Title: Thalassiosira pseudonana THAPSDRAFT_bd1757 (DUF305 domain-containing protein)

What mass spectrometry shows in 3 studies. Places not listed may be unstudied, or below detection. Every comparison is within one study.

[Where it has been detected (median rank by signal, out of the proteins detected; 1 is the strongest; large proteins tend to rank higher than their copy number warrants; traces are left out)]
• cultured cells	#340 of 2700 (3 studies, 50 to 1100)

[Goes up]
• Thalassiosira pseudonana CCMP1335 cell cultures grown in pH-stat; high pCO2 low pH vs low pCO2 low pH: 1.7× (n=4)
• Thalassiosira pseudonana CCMP1335 cell cultures grown in pH-stat; high pCO2 low pH vs low pCO2 high pH: 1.6× (n=4)